== Peptidyl-prolyl cis-trans isomerase PASTICCINO1 (PAS1), Arabidopsis thaliana ==

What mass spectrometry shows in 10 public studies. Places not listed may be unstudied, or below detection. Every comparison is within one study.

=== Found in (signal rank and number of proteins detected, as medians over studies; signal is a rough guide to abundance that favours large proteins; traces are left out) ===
- cell suspension culture — #2100 of 4800 (1 study)
- seed — #2700 of 7800 (1 study)
- root — #2600 of 4800 (3 studies, 1800 to 3700)
- whole plant — #3900 of 8400 (2 studies, 2600 to 5300)

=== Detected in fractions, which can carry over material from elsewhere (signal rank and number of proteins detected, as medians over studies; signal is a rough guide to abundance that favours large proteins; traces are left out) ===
- seed, polysomes — #960 of 5300 (1 study)

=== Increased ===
- Cvi-0 vs Col-0, imbibed seeds, monosomal fraction [seeds of Arabidopsis thaliana accession Cvi-0 vs seeds of Arabidopsis thaliana accession Col-0]: 2.5x (n=3)
- carbon starvation vs control with carbon [Arabidopsis thaliana Col-0 plants]: 1.6x (n=4)
- nitrogen starvation vs control with nitrogen [Arabidopsis thaliana Col-0 plants]: 2.7x (n=4)
- carbon starvation vs control with carbon, in atg7 knockout [Arabidopsis thaliana plants]: 2.3x (n=4)
- carbon starvation vs control with carbon, in atg8 nine-gene mutant [Arabidopsis thaliana plants]: 1.9x (n=4)
- nitrogen starvation vs control with nitrogen, in atg8 nine-gene mutant [Arabidopsis thaliana plants]: 2x (n=4)

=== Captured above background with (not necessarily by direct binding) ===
- CASP1-TurboID vs plasma membrane TurboID (SYP122) [streptavidin pull-downs from roots of Arabidopsis thaliana seedlings fed biotin]: 12x (n=3)
- PNET1-TurboID pull-down vs wild type [streptavidin pull-downs of biotinylated proteins from 4-day-old Arabidopsis thaliana seedlings]: quantified only in PNET1-TurboID (n=2)